== Rattus norvegicus Vps16 Vacuolar protein sorting-associated protein 16 homolog ==

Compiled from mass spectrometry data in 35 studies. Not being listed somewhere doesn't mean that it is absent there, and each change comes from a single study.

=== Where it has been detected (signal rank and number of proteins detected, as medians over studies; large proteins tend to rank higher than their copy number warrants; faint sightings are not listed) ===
- PC12 cells: rank 1200 of 3900 (1 study)
- cultured neuronal cells: rank 2000 of 6300 (1 study)
- NR8383 cells: rank 2000 of 6000 (1 study)
- cerebellum molecular layer: rank 2000 of 5100 (1 study)
- neurointermediate lobe of pituitary: rank 2400 of 7400 (2 studies, 1800 to 3100)
- heart: rank 2200 of 5500 (2 studies)
- Sertoli cells: rank 2000 of 4400 (1 study)
- cerebellar white matter: rank 2200 of 4900 (1 study)
- lung: rank 2700 of 7600 (2 studies, 2600 to 2800)
- oligodendrocyte precursor cells: rank 1900 of 3400 (1 study)
- cortical neurons: rank 2200 of 4700 (1 study)
- spermatocytes: rank 2200 of 4300 (1 study)
- R28 cells: rank 2100 of 4200 (1 study)
- frontal cortex: rank 2500 of 5800 (2 studies, 2200 to 2900)
- medial amygdala: rank 2300 of 4500 (1 study)
- brain: rank 2600 of 5700 (2 studies, 2000 to 3100)
- cardiomyocytes: rank 2500 of 5500 (1 study)
- spermatids: rank 2300 of 4200 (1 study)
- hippocampus: rank 2500 of 5000 (6 studies, 2200 to 3300)
- INS-1E cells: rank 3600 of 10000 (1 study)
- heart primordium: rank 3200 of 7200 (1 study)
- medial prefrontal cortex: rank 2600 of 4500 (1 study)
- bone marrow mesenchymal stromal cells: rank 3400 of 7300 (1 study)
- kidney tubules: rank 3100 of 5900 (1 study)
- right ventricle: rank 2900 of 5300 (1 study)
- left ventricle: rank 3000 of 5400 (1 study)
- primitive heart tube: rank 3500 of 7100 (1 study)
- right atrium: rank 3200 of 5700 (1 study)
- left atrium: rank 3200 of 5600 (1 study)
- kidney: rank 3600 of 6500 (2 studies, 2900 to 4200)
- glomerulus: rank 3500 of 6200 (1 study)
- trigeminal ganglion: rank 3300 of 4800 (1 study)
- INS-1 cells: rank 3400 of 5000 (1 study)
- testis: rank 3700 of 5600 (1 study)

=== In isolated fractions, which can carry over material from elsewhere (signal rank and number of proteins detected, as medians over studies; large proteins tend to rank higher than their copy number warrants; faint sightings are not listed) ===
- brain, synaptic vesicles: rank 880 of 3200 (1 study)
- INS-1E cells, membranes: rank 1900 of 9300 (1 study)

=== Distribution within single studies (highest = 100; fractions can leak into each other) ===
- fractions of INS-1E cells: membranes 100, whole 44, nucleus 29, cytoplasm 24

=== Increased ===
- membrane-enriched fraction of rat L6 myoblast cell line differentiated into myotubes | 3 days of differentiation vs undifferentiated myoblasts | 1.4-fold (n=3)
- membrane-enriched fraction of rat L6 myoblast cell line differentiated into myotubes | 7-day myotubes vs undifferentiated myoblasts | 1.6-fold (n=3)

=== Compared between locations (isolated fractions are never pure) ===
- Rattus norvegicus INS-1E cells | cytoplasm vs total lysate | 2.2-fold lower (n=3)
- Rattus norvegicus INS-1E cells | membrane fraction vs total lysate | 1.8-fold higher (n=3)
- Rattus norvegicus INS-1E cells | nucleus vs total lysate | 1.5-fold lower (n=3)